Nicotinamide riboside transporter 1 (NRT1) in Saccharomyces cerevisiae [Q08485]

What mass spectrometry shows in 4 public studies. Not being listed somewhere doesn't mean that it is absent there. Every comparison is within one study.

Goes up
  30 min recovery vs YPE growth, wild type [Saccharomyces cerevisiae cells]: 4.6× (n=3)
  2 h recovery vs YPE growth, wild type [Saccharomyces cerevisiae cells]: 3.9× (n=3)

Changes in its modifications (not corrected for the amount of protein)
  S559 phosphorylation (Q08485): nitrogen starvation vs exponential growth, wild type [Saccharomyces cerevisiae wild-type cells grown in synthetic dextrose complete medium]: 1.9× lower (n=6)
  S572 phosphorylation (Q08485): nitrogen starvation vs exponential growth, wild type [Saccharomyces cerevisiae wild-type cells grown in synthetic dextrose complete medium]: 1.6× lower (n=6)
  S590 phosphorylation (Q08485): PKA inhibitor vs untreated, in exponential growth [Saccharomyces cerevisiae cells grown in SD medium]: 3× lower (n=3)
  S590 phosphorylation (Q08485): 8 days of starvation vs exponential growth, both untreated [Saccharomyces cerevisiae cells grown in SD medium]: quantified only in exponential untreated (n=3)
  S590 phosphorylation (Q08485): heat shock vs exponential growth, both untreated [Saccharomyces cerevisiae cells grown in SD medium]: 2.1× lower (n=3)
  S590 phosphorylation (Q08485): starvation vs exponential growth [Saccharomyces cerevisiae BY4741 cells]: quantified only in Exponential (n=2)
  T575 phosphorylation (Q08485): nitrogen starvation vs exponential growth, wild type [Saccharomyces cerevisiae wild-type cells grown in synthetic dextrose complete medium]: 1.6× lower (n=6)
  T593 phosphorylation (Q08485): heat shock vs exponential growth, both untreated [Saccharomyces cerevisiae cells grown in SD medium]: 3.9× lower (n=3)
  T593 phosphorylation (Q08485): starvation vs exponential growth [Saccharomyces cerevisiae BY4741 cells]: quantified only in Exponential (n=2)